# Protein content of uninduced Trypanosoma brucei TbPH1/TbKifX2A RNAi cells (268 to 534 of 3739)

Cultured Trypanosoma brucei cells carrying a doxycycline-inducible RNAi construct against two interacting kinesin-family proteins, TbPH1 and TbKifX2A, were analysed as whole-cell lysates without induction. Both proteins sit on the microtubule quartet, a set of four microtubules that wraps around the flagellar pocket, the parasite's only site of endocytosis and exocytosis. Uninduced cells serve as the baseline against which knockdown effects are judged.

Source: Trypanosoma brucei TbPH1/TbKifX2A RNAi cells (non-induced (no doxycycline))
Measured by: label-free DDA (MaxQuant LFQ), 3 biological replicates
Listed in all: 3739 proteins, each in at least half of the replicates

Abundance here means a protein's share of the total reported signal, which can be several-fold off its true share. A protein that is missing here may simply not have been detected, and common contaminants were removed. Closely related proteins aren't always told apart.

268. 60S ribosomal protein L30 (Tb927.10.4120) — 0.072%
269. Aquaglyceroporin 1 (Tb927.6.1520) — 0.071%
270. Suppressor of clathrin deficiency 6, putative (Tb927.11.550) — 0.07%
271. mitochondrial ATP synthase delta chain (Tb927.6.4990) — 0.07%
272. RNA-binding protein, putative (Tb927.9.13990) — 0.07%
273. Pyrophosphate-energized vacuolar membrane proton pump 2, putative (Tb927.8.7980) — 0.07%
274. cdc2-related kinase 1 (Tb927.10.1070) — 0.068%
275. microtubule-associated protein (Tb927.9.2520) — 0.067%
276. tyrosyl-tRNA synthetase (Tb927.7.3620) — 0.067%
277. Uncharacterized protein (Tb927.10.4490) — 0.066%
278. Mitochondrial ATP synthase subunit, putative (Tb927.11.6250) — 0.066%
279. RNA-binding protein 42 (RNA-binding motif protein 42) (Tb927.6.4440) — 0.066%
280. 60S ribosomal protein L22, putative (Tb927.11.10160) — 0.066%
281. retrotransposon hot spot protein 1 (RHS1), putative (Tb927.2.100) — 0.066%
282. ADF/Cofilin (Tb927.3.5180) — 0.065%
283. ribosomal protein S6, putative (Tb927.9.5150) — 0.064%
284. 60S ribosomal protein L29, putative (Tb927.11.10030) — 0.064%
285. hypothetical protein, conserved (Tb927.10.4080) — 0.064%
286. hypothetical protein, conserved (Tb927.10.14700) — 0.062%
287. Uncharacterized protein (Tb927.1.3310) — 0.062%
288. eukaryotic translation initiation factor 3 subunit d (Tb927.6.4370) — 0.062%
289. protein phosphatase 2C, putative (Tb927.11.760) — 0.062%
290. Inositol phosphosphingolipids phospholipase C (Tb927.5.3710) — 0.062%
291. GTP binding protein, putative (Tb927.2.5060) — 0.062%
292. ATP synthase, putative (Tb927.10.730) — 0.062%
293. DJ-1 family protein, putative (Tb927.6.2200) — 0.061%
294. adenylosuccinate synthetase, putative (Tb927.11.3650) — 0.061%
295. retrotransposon hot spot protein 1 (RHS1), putative (Tb927.1.220) — 0.061%
296. isovaleryl-CoA dehydrogenase (Tb927.11.1540) — 0.061%
297. spermidine synthase (Tb927.9.7770) — 0.061%
298. hypothetical protein, conserved (Tb927.6.5070) — 0.06%
299. hypoxanthine-guanine phosphoribosyltransferase (Tb927.10.1400) — 0.06%
300. prohibitin 2, putative (Tb927.10.4310) — 0.059%
301. Metallocarboxypeptidase 1 (Tb927.11.2500) — 0.059%
302. nucleosome assembly protein-like protein (Tb927.9.5730) — 0.059%
303. Glucose-6-phosphate 1-epimerase, putative (Tb927.4.1360) — 0.058%
304. splicing factor 3B subunit 1, putative (Tb927.11.11850) — 0.058%
305. hypothetical protein, conserved (Tb927.3.1010) — 0.057%
306. High mobility group protein TDP1 (Tb927.3.3490) — 0.057%
307. adenylate kinase, putative (Tb927.10.2530) — 0.056%
308. lysyl-tRNA synthetase, putative (Tb927.8.1600) — 0.056%
309. Hsc70-interacting protein (Hip), putative (Tb927.3.5340) — 0.055%
310. metallo-peptidase, Clan MA(E) Family M1 (Tb927.11.3570) — 0.055%
311. Putative enoyl-CoA reductase (ENCR) — 0.055%
312. eukaryotic translation initiation factor 3 subunit a (Tb927.7.6090) — 0.054%
313. transketolase, putative (Tb927.8.6170) — 0.054%
314. hypothetical protein, conserved (Tb927.10.8980) — 0.054%
315. short-chain dehydrogenase, putative (Tb927.5.1210) — 0.054%
316. NADH-dependent fumarate reductase (Tb927.10.3650) — 0.054%
317. p22 protein precursor (Tb927.6.2420) — 0.054%
318. Dithiol glutaredoxin 1 (Tb927.11.1370) — 0.053%
319. Nitroreductase family, putative (Tb927.7.2980) — 0.053%
320. Mitochondrial ATP synthase subunit, putative (Tb927.10.520) — 0.053%
321. Mitochondrial import receptor subunit ATOM40 (Tb927.9.9660) — 0.053%
322. cytoskeleton-associated protein 15 (Tb927.11.11980) — 0.053%
323. hypothetical protein, conserved (Tb927.3.4130) — 0.053%
324. inosine-guanine nucleoside hydrolase (Tb927.7.4570) — 0.053%
325. SET domain-containing protein, putative (Tb927.9.10100) — 0.052%
326. lysophospholipase, putative (Tb927.8.6390) — 0.052%
327. Regulatory particle triple-A ATPase subunit 6 (Tb927.10.9740) — 0.052%
328. paraflagellar rod component, putative (Tb927.3.3750) — 0.052%
329. major surface protease gp63, putative (Tb11.v5.0601) — 0.052%
330. ATP-dependent protease subunit HslV (Tb927.11.10240) — 0.052%
331. paraflagellar rod component, putative (Tb927.8.6660) — 0.052%
332. transaldolase, putative (Tb927.8.5600) — 0.052%
333. Mitochondrial ATP synthase subunit, putative (Tb927.10.9830) — 0.052%
334. nucleolar RNA-binding protein, putative (Tb927.8.730) — 0.052%
335. prohibitin 1 (Tb927.8.4810) — 0.052%
336. hypothetical protein, conserved (Tb927.9.11540) — 0.051%
337. guide RNA-binding protein of 21 kDa (Tb927.11.1710) — 0.051%
338. Double RNA binding domain protein 18 (Tb927.11.14090) — 0.051%
339. Ras-related protein Rab1A (Tb927.8.890) — 0.051%
340. eukaryotic peptide chain release factor subunit 1, putative (Tb927.11.2300) — 0.051%
341. Lupus La protein homolog, putative (Tb927.10.2370) — 0.051%
342. Posterior and Ventral Edge protein 1 (Tb927.8.2030) — 0.05%
343. mitochondrial ATP synthase epsilon chain (Tb927.10.5050) — 0.05%
344. 60S ribosomal protein L13, putative (Tb927.3.3320) — 0.05%
345. glyceraldehyde 3-phosphate dehydrogenase, cytosolic (Tb927.10.6880) — 0.05%
346. eukaryotic translation initiation factor 3 subunit h (Tb927.8.1170) — 0.05%
347. Proline dehydrogenase, mitochondrial (Tb927.7.210) — 0.049%
348. nucleosome assembly protein, putative (Tb927.10.15180) — 0.049%
349. Chaperone protein DnaJ 2 (Tb927.2.5160) — 0.049%
350. orotidine-5-phosphate decarboxylase/orotate phosphoribosyltransferase, putative (Tb927.5.3810) — 0.049%
351. Uncharacterized protein (Tb927.11.1840) — 0.049%
352. ubiquitin-conjugating enzyme E2, putative (Tb927.5.1000) — 0.049%
353. nucleolar protein 56 (Tb927.8.3750) — 0.049%
354. zinc finger protein family member, putative (Tb927.11.1980) — 0.049%
355. hypothetical protein, conserved (Tb927.4.3060) — 0.049%
356. cytochrome c1, heme protein, mitochondrial, putative (Tb927.8.1890) — 0.049%
357. ATP synthase F1 subunit gamma protein, putative (Tb927.10.180) — 0.048%
358. Acyl carrier protein, mitochondrial (Tb927.3.860) — 0.048%
359. hypothetical protein, conserved (Tb927.3.3790) — 0.048%
360. peptidyl-prolyl cis-trans isomerase, putative (Tb927.2.1680) — 0.048%
361. hypothetical protein, conserved (Tb927.7.6790) — 0.048%
362. proteasome activator protein pa26, putative (Tb11.v5.0761) — 0.048%
363. fibrillarin, putative (Tb927.10.14750) — 0.048%
364. Acyl CoA binding protein, putative (Tb927.7.6770) — 0.047%
365. eukaryotic translation initiation factor 3 subunit g (Tb927.4.1930) — 0.047%
366. tyrosyl-tRNA synthetase, putative (Tb927.7.2400) — 0.047%
367. Lsm12 protein, putative (Tb927.9.9060) — 0.046%
368. N-acetyltransferase, putative (Tb927.7.2360) — 0.046%
369. cystathionine beta-synthase, putative (Tb11.02.5400b) — 0.046%
370. adenosine 5-monophosphoramidase, putative (Tb927.7.4480) — 0.046%
371. splicing factor TSR1 (Tb927.8.900) — 0.046%
372. 3,2-trans-enoyl-CoA isomerase, mitochondrial precursor, putative (Tb927.4.4910) — 0.046%
373. Hypoxanthine-guanine-xanthine phosphoribosyltransferase (Tb927.10.1390) — 0.046%
374. heat shock protein 90, putative (Tb927.3.3580) — 0.045%
375. NADH-cytochrome b5 reductase, putative (Tb927.7.2700) — 0.045%
376. trypanothione/tryparedoxin dependent peroxidase 2 (Tb927.7.1130) — 0.045%
377. hypothetical protein, conserved (Tb927.2.5130) — 0.045%
378. twinfilin (Tb927.4.2350) — 0.045%
379. eukaryotic translation initiation factor 2 gamma, putative (Tb927.11.13250) — 0.045%
380. RNA binding protein (Tb927.10.2240) — 0.045%
381. threonyl-tRNA synthetase, putative (Tb927.5.1090) — 0.044%
382. asparaginyl-tRNA synthetase, putative (Tb927.4.2310) — 0.044%
383. branched-chain amino acid aminotransferase, putative (Tb11.v5.0820) — 0.044%
384. iron superoxide dismutase A, mitochondrial (Tb927.5.3350) — 0.044%
385. glycosomal membrane protein (Tb927.9.11580) — 0.044%
386. ADP-ribosylation factor-like protein 3C, putative (Tb927.6.3650) — 0.044%
387. ruvB-like DNA helicase, putative (Tb927.4.2000) — 0.044%
388. bilobe region protein, putative (Tb927.11.15140) — 0.043%
389. seryl-tRNA synthetase (Tb927.11.7170) — 0.043%
390. cytochrome oxidase subunit IV (Tb927.1.4100) — 0.043%
391. Guide RNA binding protein 25 (Tb927.11.13280) — 0.043%
392. cysteine peptidase, Clan CA, family C1, Cathepsin L-like (Tb927.6.980) — 0.043%
393. calcium-translocating P-type ATPase (Tb927.5.3400) — 0.043%
394. hypothetical protein, conserved (Tb927.11.10840) — 0.043%
395. rieske iron-sulfur protein, mitochondrial precursor (Tb927.9.14160) — 0.043%
396. Valosin-containing protein (Tb927.10.5770) — 0.043%
397. retrotransposon hot spot protein 4 (RHS4), putative (Tb927.1.120) — 0.043%
398. glycyl-tRNA synthetase, putative (Tb927.11.9640) — 0.043%
399. glutamine hydrolysing (not ammonia-dependent) carbomoyl phosphate synthase, putative (Tb927.5.3800) — 0.043%
400. Mitochondrial ATP synthase subunit, putative (Tb927.7.840) — 0.042%
401. nucleolar RNA binding protein, putative (Tb927.9.5320) — 0.042%
402. paraflagellar rod protein 5, putative (Tb927.2.4330) — 0.042%
403. beta-ketoacyl-ACP reductase 2 (Tb927.8.6420) — 0.042%
404. enoyl-CoA hydratase/isomerase family protein, putative (Tb927.11.16480) — 0.042%
405. protein disulfide isomerase, putative (Tb927.7.5790) — 0.042%
406. Mitochondrial ATP synthase subunit, putative (Tb927.5.3090) — 0.042%
407. hypothetical protein, conserved (Tb927.11.11010) — 0.042%
408. ubiquitin-conjugating enzyme, putative (Tb927.11.3310) — 0.042%
409. eukaryotic translation initiation factor 3 subunit b (Tb927.5.2570) — 0.042%
410. paraflagellar rod component, putative (Tb927.10.10140) — 0.042%
411. valyl-tRNA synthetase, putative (Tb927.6.4480) — 0.041%
412. Fatty acid elongase 1 (ELO1) — 0.041%
413. asparagine synthetase a, putative (Tb927.7.1110) — 0.041%
414. Calpain-like protein 1.1 (Tb927.1.2100) — 0.041%
415. phosphoribosylpyrophosphate synthetase, putative (Tb927.11.3030) — 0.041%
416. dynein heavy chain, putative (Tb927.3.930) — 0.041%
417. histone H2A variant Z (Tb927.7.6360) — 0.041%
418. eukaryotic translation initiation factor 2 subunit alpha (Tb927.3.2900) — 0.041%
419. Proteasome subunit A N-terminal signature/Proteasome subunit, putative (Tb11.v5.0196) — 0.041%
420. thimet oligopeptidase, putative (Tb927.7.190) — 0.041%
421. malic enzyme (Tb927.11.5450) — 0.04%
422. hypothetical protein, conserved (Tb927.8.1790) — 0.04%
423. ATP-dependent DEAD/H RNA helicase, putative (Tb927.3.2600) — 0.04%
424. DNA-directed RNA polymerase, alpha subunit, putative (Tb11.v5.0480) — 0.04%
425. dynamin-1-like protein (Tb927.3.4760) — 0.04%
426. glutamine synthetase, putative (Tb927.7.4970) — 0.04%
427. polyadenylate-binding protein 1 (Tb927.9.9290) — 0.04%
428. PUB domain containing protein, putative (Tb10.v4.0041) — 0.04%
429. 2-amino-3-ketobutyrate coenzyme A ligase (Tb927.8.6060) — 0.04%
430. nuclear transport factor 2, putative (Tb927.8.4280) — 0.04%
431. Mitoribosomal LSU assembly factor 12 (Tb927.8.3300) — 0.04%
432. Importin subunit beta-4, putative (Tb927.11.15370) — 0.04%
433. paraflagellar rod protein (Tb927.3.5310) — 0.04%
434. hypothetical protein, conserved (Tb927.11.16510) — 0.04%
435. phosphoribosylpyrophosphate synthetase, putative (Tb927.10.9430) — 0.04%
436. cation-transporting ATPase, putative (Tb927.8.650) — 0.039%
437. eukaryotic translation initiation factor 3 subunit i (Tb927.11.9610) — 0.039%
438. Staphylococcal nuclease homologue/Tudor domain containing protein, putative (Tb927.11.14190) — 0.039%
439. MORN repeat-containing protein 1 (Tb927.6.4670) — 0.039%
440. ribonucleoside-diphosphate reductase small chain (Tb927.11.12800) — 0.039%
441. Nuclear distribution protein C homolog (Tb927.7.4290) — 0.039%
442. Mitochondrial ATP synthase subunit, putative (Tb927.3.2880) — 0.039%
443. fatty acyl CoA synthetase 4 (Tb927.9.4230) — 0.039%
444. succinate dehydrogenase iron-sulfur subunit (Tb927.8.3380) — 0.039%
445. Activator of Hsp90 ATPase, N-terminal/Activator of Hsp90 ATPase homolog 1-like protein, putative (Tb927.10.13710) — 0.038%
446. mitochondrial RNA binding protein (Tb927.8.2740) — 0.038%
447. threonine synthase, putative (Tb927.7.4390) — 0.038%
448. Mitochondrial import receptor subunit ATOM46 (Tb927.11.7780) — 0.038%
449. hypothetical protein, conserved (Tb927.7.7460) — 0.038%
450. methylthioadenosine phosphorylase, putative (Tb927.7.7040) — 0.038%
451. prefoldin subunit, putative (Tb927.6.2340) — 0.038%
452. hypothetical protein, conserved (Tb927.10.11530) — 0.038%
453. uracil phosphoribosyltransferase, putative (Tb927.4.3320) — 0.037%
454. conserved repeat domain containing protein, putative (Tb927.6.4500) — 0.037%
455. XPC-binding domain/UBA/TS-N domain containing protein, putative (Tb927.3.4160) — 0.037%
456. eukaryotic translation initiation factor 3 subunit l (Tb927.10.4640) — 0.037%
457. small glutamine-rich tetratricopeptide repeat protein, putative (Tb927.6.4000) — 0.037%
458. Kinetoplast polyadenylation factor 3 (Tb927.9.12770) — 0.037%
459. lysosomal/endosomal membrane protein p67 (Tb927.5.1810) — 0.037%
460. Eukaryotic translation initiation factor 3 subunit F (Tb927.3.1680) — 0.037%
461. Flagellar Member 1 (Tb927.10.7230) — 0.037%
462. hypothetical protein, conserved (Tb927.9.9100) — 0.036%
463. ATP-dependent 6-phosphofructokinase, glycosomal (Tb927.3.3270) — 0.036%
464. Amastin surface glycoprotein, putative (Tb927.4.3500) — 0.036%
465. leucyl-tRNA synthetase, putative (Tb927.11.3730) — 0.036%
466. Mitochondrial ATP synthase subunit, putative (Tb927.2.3610) — 0.036%
467. nucleolar RNA helicase II, putative (Tb927.5.4420) — 0.036%
468. hexokinase (Tb927.10.2020) — 0.036%
469. adenosine kinase, putative (Tb927.6.2360) — 0.036%
470. eukaryotic translation initiation factor 5, putative (Tb927.10.2770) — 0.036%
471. AAA domain containing protein, putative (Tb927.3.4620) — 0.036%
472. peptidyl-prolyl cis-trans isomerase (Tb927.8.690) — 0.036%
473. hypothetical protein, conserved (Tb927.6.4020) — 0.036%
474. STOP axonemal protein (Tb927.8.6240) — 0.036%
475. Mitochondrial import receptor subunit ATOM69 (Tb927.11.11460) — 0.036%
476. translocon-associated protein (TRAP), alpha subunit, putative (Tb927.7.2190) — 0.036%
477. Aminopeptidase M1, putative (Tb927.3.4790) — 0.035%
478. Paraflagellar Rod Proteome Component 9, putative (Tb927.11.14880) — 0.035%
479. amino acid transporter, putative (Tb927.8.7600) — 0.035%
480. cytochrome b5, putative (Tb927.11.13650) — 0.035%
481. Present in the outer mitochondrial membrane proteome 10 (Tb927.11.13180) — 0.035%
482. oligopeptidase b (Tb927.11.12850) — 0.035%
483. prolyl endopeptidase (Tb927.10.8020) — 0.035%
484. protein disulfide isomerase 2 (Tb927.10.8230) — 0.035%
485. paraflagellar rod protein (Tb927.10.11080) — 0.035%
486. clathrin heavy chain (Tb927.10.6050) — 0.035%
487. proliferating cell nuclear antigen (Tb927.9.5190) — 0.034%
488. P27 protein, putative (Tb11.0400) — 0.034%
489. Tb927.2.4580 — 0.034%
490. prefoldin subunit, putative (Tb927.5.580) — 0.034%
491. adenylate kinase, putative (Tb927.2.5660) — 0.034%
492. proteasome alpha 3 subunit, putative (Tb927.7.4420) — 0.034%
493. bifunctional aminoacyl-tRNA synthetase, putative (Tb927.10.12890) — 0.034%
494. Ran-binding protein 1, putative (Tb927.11.3380) — 0.034%
495. carnitine O-palmitoyltransferase II, putative (Tb927.3.3900) — 0.034%
496. translation initiation factor IF-2, putative (Tb927.7.3280) — 0.034%
497. glutamyl-tRNA synthetase, putative (Tb927.6.4590) — 0.034%
498. prefoldin subunit, putative (Tb927.11.800) — 0.034%
499. ubiquitin fusion degradation protein, putative (Tb927.10.7790) — 0.034%
500. ubiquitin-activating enzyme E1, putative (Tb927.9.12650) — 0.033%
501. Mitochondrial ATP synthase subunit, putative (Tb927.5.2930) — 0.033%
502. ras-like small GTPase, putative (Tb927.5.4500) — 0.033%
503. dynein heavy chain, putative (Tb927.11.3250) — 0.033%
504. hypothetical protein, conserved (Tb927.9.6920) — 0.033%
505. ruvB-like DNA helicase, putative (Tb927.4.1270) — 0.033%
506. importin alpha subunit, putative (Tb927.6.2640) — 0.033%
507. Succinate dehydrogenase (Tb927.8.6580) — 0.033%
508. START domain containing protein, putative (Tb927.10.2730) — 0.032%
509. aspartate carbamoyltransferase, putative (Tb927.5.3820) — 0.032%
510. proteasome alpha 2 subunit, putative (Tb927.10.290) — 0.032%
511. proteasome subunit alpha type-5, putative (Tb927.10.230) — 0.032%
512. ubiquinol-cytochrome c reductase, putative (Tb927.4.4990) — 0.032%
513. ATP-binding cassette protein subfamily G (Tb927.10.7700) — 0.032%
514. Mitochondrial ATP synthase subunit, putative (Tb927.11.1270) — 0.032%
515. arginyl-tRNA synthetase, putative (Tb927.11.1990) — 0.032%
516. pyruvate kinase 1 (Tb927.10.14140) — 0.032%
517. eukaryotic translation initiation factor 2 beta subunit, putative (Tb927.5.3120) — 0.032%
518. Nucleolar protein 168 (Tb927.7.2170) — 0.032%
519. Mitochondrial ATP synthase subunit, putative (Tb927.11.600) — 0.032%
520. The ARF-like 2 binding protein BART, putative (Tb927.10.5810) — 0.032%
521. proteasome alpha 7 subunit, putative (Tb927.11.7020) — 0.032%
522. prefoldin subunit 2, putative (Tb927.11.12680) — 0.031%
523. small myristoylated protein 1-1 (Tb927.1.2230) — 0.031%
524. cyclophilin-type peptidyl-prolyl cis-trans isomerase, putative (Tb927.7.4770) — 0.031%
525. proteasome alpha 7 subunit (Tb927.3.780) — 0.031%
526. PTP1-interacting protein, 39 kDa (Tb927.9.6090) — 0.031%
527. hypothetical protein, conserved (Tb927.10.4240) — 0.031%
528. methylthioribose-1-phosphate isomerase, putative (Tb927.11.10990) — 0.031%
529. phosphoacetylglucosamine mutase (Tb927.8.980) — 0.031%
530. Possible lysine decarboxylase, putative (Tb927.5.1460) — 0.031%
531. Inhibitor of F1-ATPase (Tb927.10.2970) — 0.031%
532. eukaryotic translation initiation factor 6 (eIF-6), putative (Tb927.10.5300) — 0.031%
533. Pyruvate transporter, putative (Tb927.3.4080) — 0.031%
534. tyrosyl/methionyl-tRNA synthetase, putative (Tb927.8.5330) — 0.031%